# HOZ (Non-canonical heme oxygenase HOZ, chloroplastic) in Arabidopsis thaliana

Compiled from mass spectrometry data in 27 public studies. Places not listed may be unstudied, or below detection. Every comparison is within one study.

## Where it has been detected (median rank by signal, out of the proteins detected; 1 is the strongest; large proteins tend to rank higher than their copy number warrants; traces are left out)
- seed	no. 2200 of 7800 (1 study)
- rosette	no. 1600 of 4000 (2 studies, 1300 to 1900)
- whole plant	no. 1900 of 4800 (4 studies, 1200 to 2000)
- seedling	no. 1900 of 4500 (10 studies, middle half 1800 to 2300)
- dry seed	no. 1600 of 2800 (1 study)
- seedling (Arabidopsis thaliana with Actinacidiphila bryophytorum)	no. 1500 of 2400 (1 study)
- shoot	no. 2500 of 6000 (3 studies, 1000 to 3400)
- seedling (Arabidopsis thaliana with Actinacidiphila cocklensis)	no. 1600 of 2400 (1 study)
- leaf	no. 2000 of 3700 (3 studies, 1600 to 2100)
- root	no. 2800 of 7100 (2 studies, 2300 to 3400)

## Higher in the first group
- clpc1 mutant vs wild type, in seedlings of Arabidopsis thaliana Col-0: 2.3x (n=3)
- gun1-101 clpc1 double mutant (20 days) vs wild type (11 days), in seedlings of Arabidopsis thaliana Col-0: 2.2x (n=3)
- 24 h white light vs 0 h (etiolated), in whole seedlings of Arabidopsis thaliana Col-0 grown 3 days in the dark: 4.2x (n=3)
- 48 h white light vs 0 h (etiolated), in whole seedlings of Arabidopsis thaliana Col-0 grown 3 days in the dark: 5.2x (n=3)
- 72 h white light vs 0 h (etiolated), in whole seedlings of Arabidopsis thaliana Col-0 grown 3 days in the dark: 3.8x (n=3)
- 96 h white light vs 0 h (etiolated), in whole seedlings of Arabidopsis thaliana Col-0 grown 3 days in the dark: 4.2x (n=3)
- 150 mM NaCl for 2 days vs untreated, in Col-0, in seedlings of Arabidopsis thaliana Col-0: 2.3x (n=3)
- light-grown vs dark-grown, in Arabidopsis thaliana cell suspension cultures: 1.9x (n=4)

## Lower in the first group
- nitrogen starvation vs control with nitrogen, in Arabidopsis thaliana Col-0 plants: 1.6x (n=4)